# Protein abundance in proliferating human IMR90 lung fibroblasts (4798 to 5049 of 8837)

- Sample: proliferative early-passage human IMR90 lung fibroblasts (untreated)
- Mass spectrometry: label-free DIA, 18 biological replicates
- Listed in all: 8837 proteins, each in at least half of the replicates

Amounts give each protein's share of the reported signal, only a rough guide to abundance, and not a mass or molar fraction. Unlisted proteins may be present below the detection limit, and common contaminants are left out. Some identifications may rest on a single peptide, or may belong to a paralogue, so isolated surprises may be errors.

- BRD1, Bromodomain-containing protein 1 [O95696]; 12 ppm
- AURKA, Aurora kinase A [O14965]; 12 ppm
- C17orf75, Protein Njmu-R1 [Q9HAS0]; 12 ppm
- DPY19L3, Protein C-mannosyl-transferase DPY19L3 [Q6ZPD9]; 12 ppm
- BRAP, BRCA1-associated protein [Q7Z569]; 12 ppm
- DCP1B, mRNA-decapping enzyme 1B [Q8IZD4]; 12 ppm
- METTL5, rRNA N(6)-adenosine-methyltransferase METTL5 [Q9NRN9]; 12 ppm
- MAP3K2, Mitogen-activated protein kinase kinase kinase 2 [Q9Y2U5]; 12 ppm
- N6AMT1; 12 ppm
- CYP20A1, Cytochrome P450 20A1 [Q6UW02]; 12 ppm
- ITGA4, Integrin alpha-4 [P13612]; 12 ppm
- SYF2, Pre-mRNA-splicing factor SYF2 [O95926]; 12 ppm
- ANKRD35, Ankyrin repeat domain-containing protein 35 [Q8N283]; 12 ppm
- HELZ2, 3'-5' exoribonuclease HELZ2 [Q9BYK8]; 12 ppm
- MTMR10, Myotubularin-related protein 10 [Q9NXD2]; 12 ppm
- NUMBL, Numb-like protein [Q9Y6R0]; 12 ppm
- ARID1B, AT-rich interactive domain-containing protein 1B [Q8NFD5]; 12 ppm
- NSUN5, 28S rRNA (cytosine-C(5))-methyltransferase [Q96P11]; 12 ppm
- SLC30A6, Zinc transporter 6 [Q6NXT4]; 12 ppm
- TTPAL, Alpha-tocopherol transfer protein-like [Q9BTX7]; 12 ppm
- ORC3, Origin recognition complex subunit 3 [Q9UBD5]; 12 ppm
- NDUFA3, NADH dehydrogenase [ubiquinone] 1 alpha subcomplex subunit 3 [O95167]; 12 ppm
- HACL1, 2-hydroxyacyl-CoA lyase 1 [Q9UJ83]; 11 ppm
- NMNAT1, Nicotinamide/nicotinic acid mononucleotide adenylyltransferase 1 [Q9HAN9]; 11 ppm
- PPP2R2D, Serine/threonine-protein phosphatase 2A 55 kDa regulatory subunit B delta isoform [Q66LE6]; 11 ppm
- FAM234A, Protein FAM234A [Q9H0X4]; 11 ppm
- ZNF687, Zinc finger protein 687 [Q8N1G0]; 11 ppm
- AGPAT5, 1-acyl-sn-glycerol-3-phosphate acyltransferase epsilon [Q9NUQ2]; 11 ppm
- IFIT3, Interferon-induced protein with tetratricopeptide repeats 3 [O14879]; 11 ppm
- ITSN2, Intersectin-2 [Q9NZM3]; 11 ppm
- HERC1, Probable E3 ubiquitin-protein ligase HERC1 [Q15751]; 11 ppm
- CDK16, Cyclin-dependent kinase 16 [Q00536]; 11 ppm
- RAB2B, Ras-related protein Rab-2B [Q8WUD1]; 11 ppm
- PHF3, PHD finger protein 3 [Q92576]; 11 ppm
- RDH13, Retinol dehydrogenase 13 [Q8NBN7]; 11 ppm
- RECK, Reversion-inducing cysteine-rich protein with Kazal motifs [O95980]; 11 ppm
- MED18, Mediator of RNA polymerase II transcription subunit 18 [Q9BUE0]; 11 ppm
- KIF16B, Kinesin-like protein KIF16B [Q96L93]; 11 ppm
- DPY30, Protein dpy-30 homolog [Q9C005]; 11 ppm
- SLC27A1, Long-chain fatty acid transport protein 1 [Q6PCB7]; 11 ppm
- TMEM41A, Transmembrane protein 41A [Q96HV5]; 11 ppm
- ATM, Serine-protein kinase ATM [Q13315]; 11 ppm
- ATAD2, ATPase family AAA domain-containing protein 2 [Q6PL18]; 11 ppm
- CCNH, Cyclin-H [P51946]; 11 ppm
- USP32, Ubiquitin carboxyl-terminal hydrolase 32 [Q8NFA0]; 11 ppm
- TIMM17A, Mitochondrial import inner membrane translocase subunit Tim17-A [Q99595]; 11 ppm
- MBLAC2, Acyl-coenzyme A thioesterase MBLAC2 [Q68D91]; 11 ppm
- MORC2, ATPase MORC2 [Q9Y6X9]; 11 ppm
- SERF2, Small EDRK-rich factor 2 [P84101]; 11 ppm
- MAN2B2, Epididymis-specific alpha-mannosidase [Q9Y2E5]; 11 ppm
- PSMB9, Proteasome subunit beta type-9 [P28065]; 11 ppm
- GINS1, DNA replication complex GINS protein PSF1 [Q14691]; 11 ppm
- TDRD3, Tudor domain-containing protein 3 [Q9H7E2]; 11 ppm
- DDHD2, Triacylglycerol hydrolase DDHD2 [O94830]; 11 ppm
- RHOBTB3, Rho-related BTB domain-containing protein 3 [O94955]; 11 ppm
- SAMD9, Sterile alpha motif domain-containing protein 9 [Q5K651]; 11 ppm
- ZNFX1, NFX1-type zinc finger-containing protein 1 [Q9P2E3]; 11 ppm
- MYCBP2, E3 ubiquitin-protein ligase MYCBP2 [O75592]; 11 ppm
- PTGS1, Prostaglandin G/H synthase 1 [P23219]; 11 ppm
- MECR, Enoyl-[acyl-carrier-protein] reductase, mitochondrial [Q9BV79]; 11 ppm
- PRUNE2, Protein prune homolog 2 [Q8WUY3]; 11 ppm
- SCLY, Selenocysteine lyase [Q96I15]; 11 ppm
- PIP4K2B, Phosphatidylinositol 5-phosphate 4-kinase type-2 beta [P78356]; 11 ppm
- HEXIM1, Protein HEXIM1 [O94992]; 11 ppm
- PISD, Phosphatidylserine decarboxylase proenzyme, mitochondrial [Q9UG56]; 11 ppm
- CEP55, Centrosomal protein of 55 kDa [Q53EZ4]; 11 ppm
- MOB4, MOB-like protein phocein [Q9Y3A3]; 11 ppm
- NEGR1, Neuronal growth regulator 1 [Q7Z3B1]; 11 ppm
- COQ9, Ubiquinone biosynthesis protein COQ9, mitochondrial [O75208]; 11 ppm
- MCAT, Malonyl-CoA-acyl carrier protein transacylase, mitochondrial [Q8IVS2]; 11 ppm
- SMC5, Structural maintenance of chromosomes protein 5 [Q8IY18]; 11 ppm
- IRAK1, Interleukin-1 receptor-associated kinase 1 [P51617]; 11 ppm
- TTL, Tubulin--tyrosine ligase [Q8NG68]; 11 ppm
- SDR39U1, Epimerase family protein SDR39U1 [Q9NRG7]; 11 ppm
- PMM1, Phosphomannomutase 1 [Q92871]; 11 ppm
- FAM120C, Constitutive coactivator of PPAR-gamma-like protein 2 [Q9NX05]; 11 ppm
- CHD2, Chromodomain-helicase-DNA-binding protein 2 [O14647]; 11 ppm
- BUB1, Mitotic checkpoint serine/threonine-protein kinase BUB1 [O43683]; 11 ppm
- PRRC2B, Protein PRRC2B [Q5JSZ5]; 11 ppm
- CDC20, Cell division cycle protein 20 homolog [Q12834]; 11 ppm
- DNAJC21, DnaJ homolog subfamily C member 21 [Q5F1R6]; 11 ppm
- SFT2D3, Vesicle transport protein SFT2C [Q587I9]; 11 ppm
- TGS1, Trimethylguanosine synthase [Q96RS0]; 11 ppm
- WTAP, Pre-mRNA-splicing regulator WTAP [Q15007]; 11 ppm
- POLR2D, DNA-directed RNA polymerase II subunit RPB4 [O15514]; 11 ppm
- TBX2, T-box transcription factor TBX2 [Q13207]; 11 ppm
- SDSL, Serine dehydratase-like [Q96GA7]; 11 ppm
- FNBP1L, Formin-binding protein 1-like [Q5T0N5]; 11 ppm
- RXRB, Retinoic acid receptor RXR-beta [P28702]; 11 ppm
- RSPRY1, RING finger and SPRY domain-containing protein 1 [Q96DX4]; 11 ppm
- WDR55, WD repeat-containing protein 55 [Q9H6Y2]; 11 ppm
- UBE2B, Ubiquitin-conjugating enzyme E2 B [P63146]; 11 ppm
- ENTPD4, Ectonucleoside triphosphate diphosphohydrolase 4 [Q9Y227]; 11 ppm
- CAMSAP1, Calmodulin-regulated spectrin-associated protein 1 [Q5T5Y3]; 11 ppm
- TAMM41, Phosphatidate cytidylyltransferase, mitochondrial [Q96BW9]; 11 ppm
- INPP4A, Inositol polyphosphate-4-phosphatase type I A [Q96PE3]; 11 ppm
- CRLF3, Cytokine receptor-like factor 3 [Q8IUI8]; 11 ppm
- CTCF, Transcriptional repressor CTCF [P49711]; 11 ppm
- HERC2, E3 ubiquitin-protein ligase HERC2 [O95714]; 11 ppm
- SLC36A1, Proton-coupled amino acid transporter 1 [Q7Z2H8]; 11 ppm
- DHRSX, Polyprenol dehydrogenase [Q8N5I4]; 11 ppm
- CHEK1, Serine/threonine-protein kinase Chk1 [O14757]; 11 ppm
- OXR1, Oxidation resistance protein 1 [Q8N573]; 11 ppm
- HEATR5B, HEAT repeat-containing protein 5B [Q9P2D3]; 11 ppm
- TMEM179B, Transmembrane protein 179B [Q7Z7N9]; 11 ppm
- LPIN1, Phosphatidate phosphatase LPIN1 [Q14693]; 11 ppm
- DOCK6, Dedicator of cytokinesis protein 6 [Q96HP0]; 11 ppm
- NUDT15, Nucleotide triphosphate diphosphatase NUDT15 [Q9NV35]; 11 ppm
- TTF2, Transcription termination factor 2 [Q9UNY4]; 11 ppm
- HYCC1, Hyccin [Q9BYI3]; 11 ppm
- PAM, Peptidyl-glycine alpha-amidating monooxygenase [P19021]; 11 ppm
- GFM2, Ribosome-releasing factor 2, mitochondrial [Q969S9]; 11 ppm
- ZCCHC24, Zinc finger CCHC domain-containing protein 24 [Q8N2G6]; 11 ppm
- TP53BP2, Apoptosis-stimulating of p53 protein 2 [Q13625]; 11 ppm
- ESS2, Splicing factor ESS-2 homolog [Q96DF8]; 11 ppm
- STK25, Serine/threonine-protein kinase 25 [O00506]; 11 ppm
- HELZ, Probable helicase with zinc finger domain [P42694]; 11 ppm
- DENND4C, DENN domain-containing protein 4C [Q5VZ89]; 11 ppm
- ALG9, Alpha-1,2-mannosyltransferase ALG9 [Q9H6U8]; 11 ppm
- SCARA3, Scavenger receptor class A member 3 [Q6AZY7]; 11 ppm
- GTF2H1, General transcription factor IIH subunit 1 [P32780]; 11 ppm
- HYI, Putative hydroxypyruvate isomerase [Q5T013]; 11 ppm
- DCAF1, DDB1- and CUL4-associated factor 1 [Q9Y4B6]; 11 ppm
- PRKCD, Protein kinase C delta type [Q05655]; 11 ppm
- AMZ2, Archaemetzincin-2 [Q86W34]; 11 ppm
- NEMP1, Nuclear envelope integral membrane protein 1 [O14524]; 11 ppm
- COMP, Cartilage oligomeric matrix protein [P49747]; 11 ppm
- MECP2, Methyl-CpG-binding protein 2 [P51608]; 11 ppm
- VCAN, Versican core protein [P13611]; 11 ppm
- TBC1D4, TBC1 domain family member 4 [O60343]; 11 ppm
- ARHGAP10, Rho GTPase-activating protein 10 [A1A4S6]; 11 ppm
- ATAT1, Alpha-tubulin N-acetyltransferase 1 [Q5SQI0]; 11 ppm
- TSC1, Hamartin [Q92574]; 11 ppm
- TERF2IP, Telomeric repeat-binding factor 2-interacting protein 1 [Q9NYB0]; 11 ppm
- SPPL2B, Signal peptide peptidase-like 2B [Q8TCT7]; 11 ppm
- GCC1, GRIP and coiled-coil domain-containing protein 1 [Q96CN9]; 11 ppm
- C1D, Nuclear nucleic acid-binding protein C1D [Q13901]; 11 ppm
- CHAF1A, Chromatin assembly factor 1 subunit A [Q13111]; 11 ppm
- PPP1R2, Protein phosphatase inhibitor 2 [P41236]; 11 ppm
- ZWILCH, Protein zwilch homolog [Q9H900]; 11 ppm
- NCK2, Cytoplasmic protein NCK2 [O43639]; 11 ppm
- TARBP2, RISC-loading complex subunit TARBP2 [Q15633]; 11 ppm
- WDR54, WD repeat-containing protein 54 [Q9H977]; 11 ppm
- STX10, Syntaxin-10 [O60499]; 11 ppm
- INHBA, Inhibin beta A chain [P08476]; 11 ppm
- STING1, Stimulator of interferon genes protein [Q86WV6]; 11 ppm
- CISD1, CDGSH iron-sulfur domain-containing protein 1 [Q9NZ45]; 11 ppm
- KIF1C, Kinesin-like protein KIF1C [O43896]; 11 ppm
- ANAPC4, Anaphase-promoting complex subunit 4 [Q9UJX5]; 11 ppm
- GSDMA, Gasdermin-A [Q96QA5]; 11 ppm
- CTU2, Cytoplasmic tRNA 2-thiolation protein 2 [Q2VPK5]; 11 ppm
- UBA52, Ubiquitin-ribosomal protein eL40 fusion protein [P62987]; 11 ppm
- BRAT1, Integrator complex assembly factor BRAT1 [Q6PJG6]; 11 ppm
- CSNK1G1, Casein kinase I isoform gamma-1 [Q9HCP0]; 11 ppm
- MGRN1, E3 ubiquitin-protein ligase MGRN1 [O60291]; 11 ppm
- NMI, N-myc-interactor [Q13287]; 11 ppm
- ATPAF2, ATP synthase mitochondrial F1 complex assembly factor 2 [Q8N5M1]; 11 ppm
- CPQ, Carboxypeptidase Q [Q9Y646]; 11 ppm
- UBL3, Ubiquitin-like protein 3 [O95164]; 10 ppm
- TMEM131, Transmembrane protein 131 [Q92545]; 10 ppm
- TRAFD1, TRAF-type zinc finger domain-containing protein 1 [O14545]; 10 ppm
- UQCRH, Cytochrome b-c1 complex subunit 6, mitochondrial [P07919]; 10 ppm
- MINDY3, Ubiquitin carboxyl-terminal hydrolase MINDY-3 [Q9H8M7]; 10 ppm
- RBM7, RNA-binding protein 7 [Q9Y580]; 10 ppm
- SNX33, Sorting nexin-33 [Q8WV41]; 10 ppm
- AGO1, Protein argonaute-1 [Q9UL18]; 10 ppm
- ZFYVE21, Zinc finger FYVE domain-containing protein 21 [Q9BQ24]; 10 ppm
- POLB, DNA polymerase beta [P06746]; 10 ppm
- CDCA8, Borealin [Q53HL2]; 10 ppm
- MRFAP1, MORF4 family-associated protein 1 [Q9Y605]; 10 ppm
- MET, Hepatocyte growth factor receptor [P08581]; 10 ppm
- CA12, Carbonic anhydrase 12 [O43570]; 10 ppm
- NECAP1, Adaptin ear-binding coat-associated protein 1 [Q8NC96]; 10 ppm
- MDN1, Midasin [Q9NU22]; 10 ppm
- SERPINB7, Serpin B7 [O75635]; 10 ppm
- HAUS1, HAUS augmin-like complex subunit 1 [Q96CS2]; 10 ppm
- WDR48, WD repeat-containing protein 48 [Q8TAF3]; 10 ppm
- RUFY3, Protein RUFY3 [Q7L099]; 10 ppm
- PIP5K1A, Phosphatidylinositol 4-phosphate 5-kinase type-1 alpha [Q99755]; 10 ppm
- LZTFL1, Leucine zipper transcription factor-like protein 1 [Q9NQ48]; 10 ppm
- MRPS11, Small ribosomal subunit protein uS11m [P82912]; 10 ppm
- PPP3CC, Serine/threonine-protein phosphatase 2B catalytic subunit gamma isoform [P48454]; 10 ppm
- SLC43A3, Equilibrative nucleobase transporter 1 [Q8NBI5]; 10 ppm
- TRMT61A, tRNA (adenine(58)-N(1))-methyltransferase catalytic subunit TRMT61A [Q96FX7]; 10 ppm
- BCKDHA, 2-oxoisovalerate dehydrogenase subunit alpha, mitochondrial [P12694]; 10 ppm
- BLOC1S4, Biogenesis of lysosome-related organelles complex 1 subunit 4 [Q9NUP1]; 10 ppm
- REPS1, RalBP1-associated Eps domain-containing protein 1 [Q96D71]; 10 ppm
- C18orf25; 10 ppm
- NCAPH2, Condensin-2 complex subunit H2 [Q6IBW4]; 10 ppm
- TUBB2B, Tubulin beta-2B chain [Q9BVA1]; 10 ppm
- SLC35B3, Adenosine 3'-phospho 5'-phosphosulfate transporter 2 [Q9H1N7]; 10 ppm
- ASAP2, Arf-GAP with SH3 domain, ANK repeat and PH domain-containing protein 2 [O43150]; 10 ppm
- GPS2, G protein pathway suppressor 2 [Q13227]; 10 ppm
- PRPF39, Pre-mRNA-processing factor 39 [Q86UA1]; 10 ppm
- COMMD1, COMM domain-containing protein 1 [Q8N668]; 10 ppm
- ROMO1, Reactive oxygen species modulator 1 [P60602]; 10 ppm
- CLDN4, Claudin-4 [O14493]; 10 ppm
- FBXO3, F-box only protein 3 [Q9UK99]; 10 ppm
- NFYB, Nuclear transcription factor Y subunit beta [P25208]; 10 ppm
- HSPA12B, Heat shock 70 kDa protein 12B [Q96MM6]; 10 ppm
- FBXW11, F-box/WD repeat-containing protein 11 [Q9UKB1]; 10 ppm
- CETN2, Centrin-2 [P41208]; 10 ppm
- RANGRF, Ran guanine nucleotide release factor [Q9HD47]; 10 ppm
- LYSMD2, LysM and putative peptidoglycan-binding domain-containing protein 2 [Q8IV50]; 10 ppm
- ZNF609, Zinc finger protein 609 [O15014]; 10 ppm
- MAD2L1BP, MAD2L1-binding protein [Q15013]; 10 ppm
- CSNK1D, Casein kinase I isoform delta [P48730]; 10 ppm
- URB2, Unhealthy ribosome biogenesis protein 2 homolog [Q14146]; 10 ppm
- KAT7, Histone acetyltransferase KAT7 [O95251]; 10 ppm
- SURF1, Surfeit locus protein 1 [Q15526]; 10 ppm
- SIDT2, SID1 transmembrane family member 2 [Q8NBJ9]; 10 ppm
- EEFSEC, Selenocysteine-specific elongation factor [P57772]; 10 ppm
- XPR1, Solute carrier family 53 member 1 [Q9UBH6]; 10 ppm
- THADA, tRNA (32-2'-O)-methyltransferase regulator THADA [Q6YHU6]; 10 ppm
- KLHL11, Kelch-like protein 11 [Q9NVR0]; 10 ppm
- UNC13B, Protein unc-13 homolog B [O14795]; 10 ppm
- SHB, SH2 domain-containing adapter protein B [Q15464]; 10 ppm
- USP36, Ubiquitin carboxyl-terminal hydrolase 36 [Q9P275]; 10 ppm
- DMAP1, DNA methyltransferase 1-associated protein 1 [Q9NPF5]; 10 ppm
- FZD6, Frizzled-6 [O60353]; 10 ppm
- CKAP2, Cytoskeleton-associated protein 2 [Q8WWK9]; 10 ppm
- RNF11, RING finger protein 11 [Q9Y3C5]; 10 ppm
- STEEP1, STING ER exit protein [Q9H5V9]; 10 ppm
- STBD1, Starch-binding domain-containing protein 1 [O95210]; 10 ppm
- OAS3, 2'-5'-oligoadenylate synthase 3 [Q9Y6K5]; 10 ppm
- YEATS2, YEATS domain-containing protein 2 [Q9ULM3]; 10 ppm
- INCENP, Inner centromere protein [Q9NQS7]; 10 ppm
- REEP4, Receptor expression-enhancing protein 4 [Q9H6H4]; 10 ppm
- ZNF593, Zinc finger protein 593 [O00488]; 10 ppm
- MT-CO3, Cytochrome c oxidase subunit 3 [P00414]; 10 ppm
- SCARB1, Scavenger receptor class B member 1 [Q8WTV0]; 10 ppm
- GSTZ1, Maleylacetoacetate isomerase [O43708]; 10 ppm
- DPYSL4, Dihydropyrimidinase-related protein 4 [O14531]; 10 ppm
- TYW3, tRNA wybutosine-synthesizing protein 3 homolog [Q6IPR3]; 10 ppm
- MGAT5, Alpha-1,6-mannosylglycoprotein 6-beta-N-acetylglucosaminyltransferase A [Q09328]; 10 ppm
- SRD5A3, Polyprenal reductase [Q9H8P0]; 10 ppm
- RPF1, Ribosome production factor 1 [Q9H9Y2]; 10 ppm
- MED14, Mediator of RNA polymerase II transcription subunit 14 [O60244]; 10 ppm
- FMC1, Protein FMC1 homolog [Q96HJ9]; 10 ppm
- STX17, Syntaxin-17 [P56962]; 10 ppm
- SMC6, Structural maintenance of chromosomes protein 6 [Q96SB8]; 9.9 ppm
- CORO2A, Coronin-2A [Q92828]; 9.9 ppm
- MBTPS2, Membrane-bound transcription factor site-2 protease [O43462]; 9.9 ppm
- BDKRB1, B1 bradykinin receptor [P46663]; 9.9 ppm
- TIMM17B, Mitochondrial import inner membrane translocase subunit Tim17-B [O60830]; 9.9 ppm
- ZNF512, Zinc finger protein 512 [Q96ME7]; 9.9 ppm
- WDR45B, WD repeat domain phosphoinositide-interacting protein 3 [Q5MNZ6]; 9.9 ppm
- NVL, Nuclear valosin-containing protein-like [O15381]; 9.9 ppm
- ZFTRAF1, Zinc finger TRAF-type-containing protein 1 [P0DTL6]; 9.9 ppm
- ITGB3, Integrin beta-3 [P05106]; 9.9 ppm
- FAM118B, Protein FAM118B [Q9BPY3]; 9.9 ppm
- RIPK2, Receptor-interacting serine/threonine-protein kinase 2 [O43353]; 9.9 ppm